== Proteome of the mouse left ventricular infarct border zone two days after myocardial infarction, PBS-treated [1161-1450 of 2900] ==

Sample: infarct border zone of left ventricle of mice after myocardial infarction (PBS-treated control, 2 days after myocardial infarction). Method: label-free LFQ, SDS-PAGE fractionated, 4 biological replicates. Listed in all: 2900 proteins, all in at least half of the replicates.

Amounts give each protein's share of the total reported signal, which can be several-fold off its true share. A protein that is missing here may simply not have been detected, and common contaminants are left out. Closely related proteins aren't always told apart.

rank	gene	description	share (ppm)	detected in
1161	Psmd6	26S proteasome non-ATPase regulatory subunit 6	18	4/4
1162	Caprin1	Caprin-1	18	4/4
1163	Tpd52l2	Tumor protein D54	18	4/4
1164	Sirt3	NAD-dependent protein deacetylase sirtuin-3	18	4/4
1165	Mtpn	Myotrophin	18	4/4
1166	Rtn1	Reticulon-1	18	4/4
1167	Ppp1r3a	Protein phosphatase 1 regulatory subunit 3A	18	4/4
1168	Agk	Acylglycerol kinase, mitochondrial	18	4/4
1169	Rab18	Ras-related protein Rab-18	18	4/4
1170	Cryz	Quinone oxidoreductase	18	4/4
1171	Afm	Afamin	18	4/4
1172	Uqcc2	Ubiquinol-cytochrome c reductase complex assembly factor 2	18	4/4
1173	Pafah1b1	Platelet-activating factor acetylhydrolase IB subunit beta	18	4/4
1174	Col4a1	Collagen alpha-1(IV) chain	18	4/4
1175	Rpl24	Large ribosomal subunit protein eL24	18	4/4
1176	Hars1	Histidine--tRNA ligase, cytoplasmic	17	4/4
1177	Rpl38	Large ribosomal subunit protein eL38	17	4/4
1178	Arpc2	Actin-related protein 2/3 complex subunit 2	17	4/4
1179	Mtap	S-methyl-5'-thioadenosine phosphorylase	17	4/4
1180	Eef1b	Elongation factor 1-beta	17	4/4
1181	Lamp2	Lysosome-associated membrane glycoprotein 2	17	4/4
1182	Ppm1a	Protein phosphatase 1A	17	4/4
1183	Hspa12b	Heat shock 70 kDa protein 12B	17	4/4
1184	Pacsin2	Protein kinase C and casein kinase substrate in neurons protein 2	17	4/4
1185	Pdxk	Pyridoxal kinase	17	4/4
1186	Hdhd3	Haloacid dehalogenase-like hydrolase domain-containing protein 3	17	4/4
1187	Sars2	Serine--tRNA ligase, mitochondrial	17	4/4
1188	Gnb2	Guanine nucleotide-binding protein G(I)/G(S)/G(T) subunit beta-2	17	4/4
1189	Alpl	Alkaline phosphatase, tissue-nonspecific isozyme	17	4/4
1190	Pitpna	Phosphatidylinositol transfer protein alpha isoform	17	4/4
1191	Pakap	PALM2-AKAP2 fusion protein	17	4/4
1192	Afg1l	AFG1-like ATPase	17	4/4
1193	Apcs	Serum amyloid P-component	17	4/4
1194	Myl1	Myosin light chain 1/3, skeletal muscle isoform	17	4/4
1195	Ccdc141	Coiled-coil domain-containing protein 141	17	4/4
1196	Ptpa	Serine/threonine-protein phosphatase 2A activator	17	4/4
1197	Txndc17	Thioredoxin domain-containing protein 17	17	4/4
1198	Prelp	Prolargin	17	4/4
1199	Nudt7	Peroxisomal coenzyme A diphosphatase NUDT7	17	4/4
1200	Farsb	Phenylalanine--tRNA ligase beta subunit	17	4/4
1201	Sptbn4	Spectrin beta chain	17	2/4
1202	Mrpl37	Large ribosomal subunit protein mL37	17	4/4
1203	Aoc3	Amine oxidase [copper-containing] 3	17	4/4
1204	Dctn1	Dynactin subunit 1	17	4/4
1205	Pa2g4	Proliferation-associated protein 2G4	17	4/4
1206	Bgn	Biglycan	17	4/4
1207	Pls3	Plastin-3	17	4/4
1208	Septin7	Septin-7	17	4/4
1209	Plaa	Phospholipase A-2-activating protein	16	4/4
1210	Rras	Ras-related protein R-Ras	16	4/4
1211	Twf2	Twinfilin-2	16	4/4
1212	Psma4	Proteasome subunit alpha type-4	16	4/4
1213	Eif3a	Eukaryotic translation initiation factor 3 subunit A	16	4/4
1214	H2-D1	H-2 class I histocompatibility antigen, D-B alpha chain	16	4/4
1215	Mfn1	Mitofusin-1	16	4/4
1216	Abcb10	ATP-binding cassette sub-family B member 10, mitochondrial	16	4/4
1217	Grsf1	G-rich sequence factor 1	16	4/4
1218	Mmaa	Methylmalonic aciduria type A homolog, mitochondrial	16	4/4
1219	Oxnad1	Oxidoreductase NAD-binding domain-containing protein 1	16	4/4
1220	Eea1	Early endosome antigen 1	16	4/4
1221	Ppm1b	Protein phosphatase 1B	16	4/4
1222	Mrc1	Macrophage mannose receptor 1	16	4/4
1223	Lamtor3	Ragulator complex protein LAMTOR3	16	4/4
1224	Atpaf2	ATP synthase mitochondrial F1 complex assembly factor 2	16	4/4
1225	Akap12	A-kinase anchor protein 12	16	4/4
1226	Impa1	Inositol monophosphatase 1	16	4/4
1227	Palld	Palladin	16	4/4
1228	Nae1	NEDD8-activating enzyme E1 regulatory subunit	16	4/4
1229	Mrps22	Small ribosomal subunit protein mS22	16	4/4
1230	Snd1	Staphylococcal nuclease domain-containing protein 1	16	4/4
1231	Kars1	Lysine--tRNA ligase	16	4/4
1232	Atox1	Copper transport protein ATOX1	16	4/4
1233	Samhd1	Deoxynucleoside triphosphate triphosphohydrolase SAMHD1	16	4/4
1234	Timm10	Mitochondrial import inner membrane translocase subunit Tim10	16	4/4
1235	G3bp1	Ras GTPase-activating protein-binding protein 1	16	4/4
1236	Dhrs7c	Dehydrogenase/reductase SDR family member 7C	16	4/4
1237	Itga1	Integrin alpha-1	16	4/4
1238	Cst3	Cystatin-C	16	4/4
1239	Egfr	Epidermal growth factor receptor	15	4/4
1240	Bola3	BolA-like protein 3	15	4/4
1241	Tigar	Fructose-2,6-bisphosphatase TIGAR	15	4/4
1242	Rpl19	Large ribosomal subunit protein eL19	15	4/4
1243	Higd2a	HIG1 domain family member 2A	15	4/4
1244	Nhlrc2	NHL repeat-containing protein 2	15	4/4
1245	Cab39	Calcium-binding protein 39	15	4/4
1246	Pcbp2	Poly(rC)-binding protein 2	15	4/4
1247	Vps29	Vacuolar protein sorting-associated protein 29	15	4/4
1248	Mrpl46	Large ribosomal subunit protein mL46	15	4/4
1249	Pin1	Peptidyl-prolyl cis-trans isomerase NIMA-interacting 1	15	4/4
1250	Rplp1	Large ribosomal subunit protein P1	15	4/4
1251	Tmsb4x	Thymosin beta-4	15	4/4
1252	Gss	Glutathione synthetase	15	4/4
1253	Anxa11	Annexin A11	15	4/4
1254	Chil3	Chitinase-like protein 3	15	3/4
1255	Nlrx1	NLR family member X1	15	4/4
1256	Gps1	COP9 signalosome complex subunit 1	15	4/4
1257	Zyx	Zyxin	15	4/4
1258	Hmbs	Porphobilinogen deaminase	15	4/4
1259	Popdc1	Popeye domain-containing protein 1	15	4/4
1260	Tiprl	TIP41-like protein	15	4/4
1261	Pdp1	[Pyruvate dehydrogenase [acetyl-transferring]]-phosphatase 1, mitochondrial	15	4/4
1262	Aars1	Alanine--tRNA ligase, cytoplasmic	15	4/4
1263	Nln	Neurolysin, mitochondrial	15	4/4
1264	Cald1	Caldesmon 1	15	4/4
1265	Marcks	Myristoylated alanine-rich C-kinase substrate	15	4/4
1266	Pafah1b2	Platelet-activating factor acetylhydrolase IB subunit alpha2	15	4/4
1267	Ddah2	Putative hydrolase DDAH2	15	4/4
1268	Sord	Sorbitol dehydrogenase	15	4/4
1269	Mrpl4	Large ribosomal subunit protein uL4m	15	4/4
1270	Dmac2l	ATP synthase subunit s, mitochondrial	15	4/4
1271	Ralb	Ras-related protein Ral-B	14	4/4
1272	Ddost	Dolichyl-diphosphooligosaccharide--protein glycosyltransferase 48 kDa subunit	14	4/4
1273	Nedd4	E3 ubiquitin-protein ligase NEDD4	14	4/4
1274	Ciapin1	Anamorsin	14	4/4
1275	Hmox2	Heme oxygenase 2	14	4/4
1276	Serpina10	Protein Z-dependent protease inhibitor	14	4/4
1277	Tha1	L-threonine aldolase	14	4/4
1278	H2-Q10	H-2 class I histocompatibility antigen, Q10 alpha chain	14	4/4
1279	Emc1	ER membrane protein complex subunit 1	14	4/4
1280	Por	NADPH--cytochrome P450 reductase	14	4/4
1281	Oxsr1	Serine/threonine-protein kinase OSR1	14	4/4
1282	Ahsa1	Activator of 90 kDa heat shock protein ATPase homolog 1	14	4/4
1283	Ranbp1	Ran-specific GTPase-activating protein	14	4/4
1284	Sqor	Sulfide:quinone oxidoreductase, mitochondrial	14	4/4
1285	Slc44a2	Choline transporter-like protein 2	14	4/4
1286	Serhl	Serine hydrolase-like protein	14	4/4
1287	Mrpl28	Large ribosomal subunit protein bL28m	14	4/4
1288	Htra2	Serine protease HTRA2, mitochondrial	14	4/4
1289	Acacb	Acetyl-CoA carboxylase 2	14	4/4
1290	Cds2	Phosphatidate cytidylyltransferase 2	14	4/4
1291	Rpl21	Large ribosomal subunit protein eL21	14	4/4
1292	Cuta	Protein CutA	14	4/4
1293	Snta1	Alpha-1-syntrophin	14	4/4
1294	Ube2k	Ubiquitin-conjugating enzyme E2 K	14	4/4
1295	H1-0	Histone H1.0	14	4/4
1296	Get3	ATPase GET3	14	4/4
1297	Capza1	F-actin-capping protein subunit alpha-1	14	4/4
1298	Gpld1	Phosphatidylinositol-glycan-specific phospholipase D	14	4/4
1299	Rpl27	Large ribosomal subunit protein eL27	14	4/4
1300	Psmd13	26S proteasome non-ATPase regulatory subunit 13	13	4/4
1301	Rbm3	RNA-binding protein 3	13	4/4
1302	Btf3	Transcription factor BTF3	13	4/4
1303	Anxa3	Annexin A3	13	4/4
1304	Coa7	Cytochrome c oxidase assembly factor 7	13	4/4
1305	Atp5mc1/Atp5mc3/Atp5mc2	ATP synthase F(0) complex subunit C1, mitochondrial	13	4/4
1306	Aimp1	Aminoacyl tRNA synthase complex-interacting multifunctional protein 1	13	4/4
1307	Dnajc11	DnaJ homolog subfamily C member 11	13	4/4
1308	Rpl3	Large ribosomal subunit protein uL3	13	4/4
1309	Timm21	Mitochondrial import inner membrane translocase subunit Tim21	13	4/4
1310	Mrpl50	Large ribosomal subunit protein mL50	13	4/4
1311	Psmd14	26S proteasome non-ATPase regulatory subunit 14	13	4/4
1312	Stoml2	Stomatin-like protein 2, mitochondrial	13	4/4
1313	Apoh	Beta-2-glycoprotein 1	13	4/4
1314	Blvra	Biliverdin reductase A	13	4/4
1315	Ptma	Prothymosin alpha	13	4/4
1316	Hint3	Adenosine 5'-monophosphoramidase HINT3	13	4/4
1317	Rpl23	Large ribosomal subunit protein uL14	13	4/4
1318	Erp29	Endoplasmic reticulum resident protein 29	13	4/4
1319	Eif1	Eukaryotic translation initiation factor 1	13	4/4
1320	Eloc	Elongin-C	13	4/4
1321	Mrpl27	Large ribosomal subunit protein bL27m	13	4/4
1322	Xpo1	Exportin-1	13	4/4
1323	Septin2	Septin-2	13	4/4
1324	Bag6	Large proline-rich protein BAG6	13	4/4
1325	Pecam1	Platelet endothelial cell adhesion molecule	13	4/4
1326	Naalad2	N-acetylated-alpha-linked acidic dipeptidase 2	13	4/4
1327	Coro1a	Coronin-1A	13	4/4
1328	Ephx1	Epoxide hydrolase 1	13	4/4
1329	Anxa7	Annexin A7	13	4/4
1330	Chd6	Chromodomain-helicase-DNA-binding protein 6	13	3/4
1331	Mtres1	Mitochondrial transcription rescue factor 1	12	4/4
1332	Actl6a	Actin-like protein 6A	12	4/4
1333	Cobll1	Cordon-bleu protein-like 1	12	4/4
1334	Iars1	Isoleucine--tRNA ligase, cytoplasmic	12	4/4
1335	Mrpl9	Large ribosomal subunit protein bL9m	12	4/4
1336	Rps6	Small ribosomal subunit protein eS6	12	4/4
1337	Lmnb2	Lamin-B2	12	4/4
1338	Spg7	Mitochondrial inner membrane m-AAA protease component paraplegin	12	4/4
1339	Cap2	Adenylyl cyclase-associated protein 2	12	4/4
1340	Cd47	Leukocyte surface antigen CD47	12	4/4
1341	Fdxr	NADPH:adrenodoxin oxidoreductase, mitochondrial	12	4/4
1342	Cpq	Carboxypeptidase Q	12	4/4
1343	Rpl35	Large ribosomal subunit protein uL29	12	4/4
1344	Cav2	Caveolin-2	12	4/4
1345	Anpep	Aminopeptidase N	12	4/4
1346	Dpysl3	Dihydropyrimidinase-related protein 3	12	4/4
1347	Npm1	Nucleophosmin	12	4/4
1348	Skp1	S-phase kinase-associated protein 1	12	4/4
1349	Aldh1l2	Mitochondrial 10-formyltetrahydrofolate dehydrogenase	12	4/4
1350	Tmem256	Transmembrane protein 256	12	4/4
1351	Podxl	Podocalyxin	12	4/4
1352	Ctbp1	C-terminal-binding protein 1	12	4/4
1353	Mrpl1	Large ribosomal subunit protein uL1m	12	4/4
1354	Cbr2	Carbonyl reductase [NADPH] 2	12	4/4
1355	Nt5dc3	5'-nucleotidase domain-containing protein 3	12	4/4
1356	Rala	Ras-related protein Ral-A	12	4/4
1357	Lrpap1	Alpha-2-macroglobulin receptor-associated protein	12	4/4
1358	C4bpa	C4b-binding protein	12	4/4
1359	Btf3l4	Transcription factor BTF3 homolog 4	12	4/4
1360	Acy3	N-acyl-aromatic-L-amino acid amidohydrolase (carboxylate-forming)	12	4/4
1361	Tmlhe	Trimethyllysine dioxygenase, mitochondrial	12	4/4
1362	Prkcsh	Glucosidase 2 subunit beta	12	4/4
1363	Nt5c2	Cytosolic purine 5'-nucleotidase	12	4/4
1364	Rps26	Small ribosomal subunit protein eS26	12	4/4
1365	Cdc37	Hsp90 co-chaperone Cdc37	12	4/4
1366	Galm	Galactose mutarotase	12	4/4
1367	Acsf3	Malonate--CoA ligase ACSF3, mitochondrial	12	4/4
1368	Dnah3	Dynein axonemal heavy chain 3	12	4/4
1369	Itga6	Integrin alpha-6	12	4/4
1370	Rbbp7	Histone-binding protein RBBP7	12	4/4
1371	Aamdc	Mth938 domain-containing protein	11	4/4
1372	As3mt	Arsenite methyltransferase	11	4/4
1373	Neb	Nebulin	11	4/4
1374	Aldh7a1	Alpha-aminoadipic semialdehyde dehydrogenase	11	4/4
1375	Mmab	Corrinoid adenosyltransferase MMAB	11	4/4
1376	Mrpl43	Large ribosomal subunit protein mL43	11	4/4
1377	Urod	Uroporphyrinogen decarboxylase	11	4/4
1378	Saa4	Serum amyloid A-4 protein	11	4/4
1379	Set	Protein SET	11	4/4
1380	Phyhd1	Phytanoyl-CoA dioxygenase domain-containing protein 1	11	4/4
1381	Lpp	Lipoma-preferred partner homolog	11	4/4
1382	Gmfb	Glia maturation factor beta	11	4/4
1383	Dcps	m7GpppX diphosphatase	11	4/4
1384	Eps15l1	Epidermal growth factor receptor substrate 15-like 1	11	4/4
1385	Dnajc19	Mitochondrial import inner membrane translocase subunit TIM14	11	4/4
1386	Hebp1	Heme-binding protein 1	11	4/4
1387	Npepl1	Probable aminopeptidase NPEPL1	11	4/4
1388	Mipep	Mitochondrial intermediate peptidase	11	4/4
1389	Slc25a31	ADP/ATP translocase 4	11	4/4
1390	Snap23	Synaptosomal-associated protein 23	11	4/4
1391	Strap	Serine-threonine kinase receptor-associated protein	11	4/4
1392	Nars1	Asparagine--tRNA ligase, cytoplasmic	11	4/4
1393	Gsta3	Glutathione S-transferase A3	11	4/4
1394	Bag2	BAG family molecular chaperone regulator 2	11	4/4
1395	Pdia4	Protein disulfide-isomerase A4	11	4/4
1396	Cops8	COP9 signalosome complex subunit 8	11	4/4
1397	Gmps	GMP synthase [glutamine-hydrolyzing]	11	4/4
1398	Grb2	Growth factor receptor-bound protein 2	11	4/4
1399	H2-L	H-2 class I histocompatibility antigen, L-D alpha chain	11	4/4
1400	Cttn	Src substrate cortactin	11	4/4
1401	Abat	4-aminobutyrate aminotransferase, mitochondrial	11	4/4
1402	Cul1	Cullin-1	11	4/4
1403	Trim55	Tripartite motif-containing 55	11	4/4
1404	Cstb	Cystatin-B	11	4/4
1405	Erh	Enhancer of rudimentary homolog	11	4/4
1406	Epn1	Epsin-1	11	4/4
1407	Bola1	BolA-like protein 1	11	4/4
1408	Pabpc1	Polyadenylate-binding protein 1	11	4/4
1409	Bcap31	B-cell receptor-associated protein 31	11	4/4
1410	Azgp1	Zinc-alpha-2-glycoprotein	11	4/4
1411	Sms	Spermine synthase	11	4/4
1412	Ybx3	Y-box-binding protein 3	11	4/4
1413	Myh14	Myosin-14	10	4/4
1414	Hmgb2	High mobility group protein B2	10	4/4
1415	Snrpd3	Small nuclear ribonucleoprotein Sm D3	10	4/4
1416	Rpl26	Large ribosomal subunit protein uL24	10	4/4
1417	Rpl13a	Large ribosomal subunit protein uL13	10	4/4
1418	Pea15	Astrocytic phosphoprotein PEA-15	10	4/4
1419	Esam	Endothelial cell-selective adhesion molecule	10	4/4
1420	Lmcd1	LIM and cysteine-rich domains protein 1	10	4/4
1421	Actr1a	Alpha-centractin	10	4/4
1422	Fetub	Fetuin-B	10	4/4
1423	Pmm2	Phosphomannomutase 2	10	4/4
1424	Mcat	Malonyl-CoA-acyl carrier protein transacylase, mitochondrial	10	4/4
1425	Mrpl53	Large ribosomal subunit protein mL53	10	4/4
1426	Mapt	Microtubule-associated protein tau	10	4/4
1427	Bri3bp	BRI3-binding protein	10	4/4
1428	Timm8b	Mitochondrial import inner membrane translocase subunit Tim8 B	10	4/4
1429	Atp2b1	Plasma membrane calcium-transporting ATPase 1	10	4/4
1430	Ecpas	Proteasome adapter and scaffold protein ECM29	10	4/4
1431	Dap3	Small ribosomal subunit protein mS29	10	4/4
1432	Arpc5l	Actin-related protein 2/3 complex subunit 5-like protein	10	4/4
1433	Slc35a4		10	4/4
1434	Cygb	Cytoglobin	10	4/4
1435	Gspt1	Eukaryotic peptide chain release factor GTP-binding subunit ERF3A	10	4/4
1436	Psmd4	26S proteasome non-ATPase regulatory subunit 4	10	4/4
1437	Efhd2	EF-hand domain-containing protein D2	10	4/4
1438	Pts	6-pyruvoyl tetrahydrobiopterin synthase	10	4/4
1439	Iqgap1	Ras GTPase-activating-like protein IQGAP1	10	4/4
1440	Cul5	Cullin-5	10	4/4
1441	Tmed10	Transmembrane emp24 domain-containing protein 10	9.9	4/4
1442	Pxmp2	Peroxisomal membrane protein 2	9.9	4/4
1443	Sh3bgrl3	SH3 domain-binding glutamic acid-rich-like protein 3	9.9	4/4
1444	Nid2	Nidogen-2	9.9	4/4
1445	Kpna4	Importin subunit alpha-3	9.8	4/4
1446	Nedd8	Ubiquitin-like protein NEDD8	9.8	4/4
1447	Mrps26	Small ribosomal subunit protein mS26	9.8	4/4
1448	Prps2	Ribose-phosphate pyrophosphokinase 2	9.8	4/4
1449	Coq4	Ubiquinone biosynthesis protein COQ4 homolog, mitochondrial	9.7	4/4
1450	Trim54	Tripartite motif-containing protein 54	9.7	4/4